**Lipid composition of mildly diseased bicuspid aortic valve tissue from women with fibro-calcific aortic valve disease (1 to 235 of 471)**

A bicuspid aortic valve has two leaflets instead of three, a common congenital variant that predisposes to early fibrosis and calcification. Valves removed at surgery for severe aortic stenosis were cut into mildly diseased, fibrotic and calcific regions; this page covers the mildly diseased regions from female patients. Lipids were quantified per milligram of wet tissue against class-matched internal standards by reversed-phase LC-MS in positive ion mode.

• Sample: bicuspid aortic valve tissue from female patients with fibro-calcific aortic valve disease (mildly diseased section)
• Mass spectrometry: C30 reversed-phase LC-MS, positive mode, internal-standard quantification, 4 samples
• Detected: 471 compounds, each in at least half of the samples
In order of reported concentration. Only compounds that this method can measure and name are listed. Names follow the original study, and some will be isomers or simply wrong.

• CE 18:2
• CE 20:4
• CE 18:1
• SM 34:1;O2
• CE 22:6
• PC 16:0_18:1
• CE 20:5
• TG 52:2
• SM 42:2;O2
• PC 16:0_18:2
• PS 18:0_18:1
• CE 20:3
• PE P-18:0_20:4
• SM 42:1;O2
• PC 16:0_20:4
• CE 18:3
• SM 36:1;O2
• TG 52:3
• Cholesterol
• SM 40:1;O2
• PC 18:0_18:2
• CE 16:0
• PE P-16:0_20:4
• PC 18:0_20:4
• PC 16:0_16:0
• TG 50:2
• TG 54:3
• TG 50:1
• SM 42:3;O2
• PC 18:0_18:1
• PI 18:0_20:4
• SM 38:1;O2
• PE P-16:0_22:5
• PE 18:0_20:4
• SM 36:2;O2
• TG 54:4
• SM 40:2;O2
• DG 18:0_20:4
• CE 16:1
• PC 16:0_22:6
• PC 16:0_20:3
• LPC 16:0
• TG 52:4
• SM 34:0;O2
• CE 22:5
• TG 48:1
• PC 18:1_18:2
• PC 18:1_18:1
• PC 16:0_16:1
• PC 18:1_20:4
• PE 18:0_18:1
• TG 54:5
• PE P-16:0_22:4
• SM 41:1;O2
• PE P-16:0_18:1
• LPC 18:0
• TG 50:3
• SM 34:2;O2
• SM 32:1;O2
• PE P-16:0_22:6
• PC P-16:0_20:4
• SM 41:2;O2
• PE P-18:0_22:6
• PS 18:0_22:4
• TG 48:2
• PC 18:0_20:3
• PS 18:0_22:6
• SM 33:1;O2
• Cer 18:1;O2/24:1
• PS 18:0_20:3
• CE 22:4
• PS 18:0_20:4
• DG 36:2
• PE P-18:0_18:1
• SM 35:1;O2
• PE 16:0_18:1
• Cer 18:1;O2/24:0
• PS 18:0_22:5
• PC 16:0_18:0
• PE P-18:0_22:4
• TG 56:6
• PE P-18:0_22:5
• SM 39:1;O2
• SM 38:2;O2
• PE 18:0_18:2
• PC O-16:0_18:1
• Hex1Cer 18:1;O2/22:0
• TG 51:2
• Hex1Cer 42:1;O2
• TG 54:6
• TG 56:5
• Hex1Cer 18:1;O2/16:0
• PC 14:0_16:0
• DG 36:3
• Hex2Cer 18:1;O2/16:0
• DG 34:1
• Hex2Cer 18:1;O2/24:0
• TG 56:7
• TG 48:0
• PE 18:0_22:4
• PC O-16:0_20:4
• DG 34:2
• PC 18:0_22:6
• PC P-16:0_16:0
• TG 52:5
• SM 36:0;O2
• PE 18:1_20:4
• TG 46:1
• PC 16:0_20:5
• PE 16:0_20:4
• PE P-18:0_20:5
• PE 18:1_18:1
• PS 18:0_18:2
• LPC 18:1
• DG 36:4
• CE 18:0 — detected in 3 of 4
• CE 24:4 — detected in 3 of 4
• SM 43:2;O2
• Hex2Cer 18:1;O2/24:1 — detected in 3 of 4
• PC 16:0_22:4
• PC P-16:0_18:1
• Cer 18:1;O2/22:0
• PC 18:0_20:5
• DG 38:5
• PS 18:1_20:1
• PC O-16:0_16:0
• PI 18:1_20:4
• PC 15:0_18:1
• PI 16:0_20:4
• PC 18:0_22:5
• TG 50:4
• PE 16:0_18:2
• TG 49:1
• PC 16:0_19:1
• Cer 18:2;O2/24:1
• TG 46:0
• PE P-18:0_18:2
• TG 48:3
• TG 53:3
• PC P-16:0_18:2
• PI 16:0_18:1
• SM 37:1;O2
• PC 15:0_16:0
• PS 18:1_22:1
• CE 24:5 — detected in 3 of 4
• PC O-18:0_20:4
• LPC 18:2
• PC 17:0_20:4
• PI 18:0_18:1
• PE 18:0_20:3
• PC P-18:0_20:4
• SM 40:0;O2
• PC 18:0_22:4
• GM3 42:1;O2
• TG 58:7
• TG 51:3
• TG 46:2
• DG 36:1
• SM 43:1;O2
• LPE 18:0
• PE P-16:0_18:2
• PC 17:0_18:2
• PE 18:1_18:2
• TG 56:8
• TG 58:8
• TG 49:2
• SM 34:1;O3
• PC 16:0_18:3
• GM3 42:2;O2
• Cer 34:1;O2
• PC 18:2_20:4
• TG 58:6
• Hex2Cer 18:1;O2/22:0 — detected in 3 of 4
• SM 44:2;O2
• PS 16:0_18:1
• PE 16:0_22:4
• CE 17:1 — detected in 3 of 4
• LPE P-18:0
• PI 18:1_18:1
• TG 54:7
• SM 38:0;O2
• PC 17:1_18:1
• SM 44:3;O2
• TG 44:0
• Cer 18:1;O2/18:0
• PC O-16:0_18:2
• Cer 18:2;O2/24:0
• Cer 18:1;O2/23:0
• PE P-16:0_20:3
• CL 72:8
• TG 44:1
• SM 42:1;O3
• PI 18:0_20:3
• Hex1Cer 38:1;O2
• DG 38:6
• DG 18:0_22:4
• PC 17:0_18:1
• LPE P-16:0
• PC 16:0_17:0
• Hex1Cer 41:1;O2
• PI 16:0_18:2
• Hex1Cer 36:1;O2 — detected in 3 of 4
• PC 15:0_18:0
• PC 18:1_22:6
• PE 18:1_22:6
• PC 20:2_20:4
• PE O-18:0_22:6
• PE P-16:0_20:5
• TG 58:9
• PE P-20:0_20:4
• PE 18:0_22:5
• TG 52:6
• PE 16:0_22:5
• PC 16:1_16:1
• LPE 20:4
• PE P-16:0_22:3
• CL 72:7
• PG 18:1_18:1
• TG 53:4
• PC O-18:0_16:0
• TG 47:1
• PC 15:0_18:2
• PG 16:0_18:1
• SM 44:1;O2
• LPC O-16:0
• PC P-16:0_22:4
• PS 16:0_18:0
• SM 43:3;O2
• PC 18:0_20:2
• TG 47:0
• GM3 40:1;O2
• SM 42:2;O3
• SM 39:2;O2
• Cer 18:2;O2/22:0
• LPE 18:1

Cholesteryl esters, led by CE 18:2, are the largest component, reflecting lipoprotein-derived lipid deposited in the leaflet. Sphingomyelin SM 34:1;O2 is the most abundant polar lipid, and phosphatidylserine PS 18:0_18:1 is also prominent.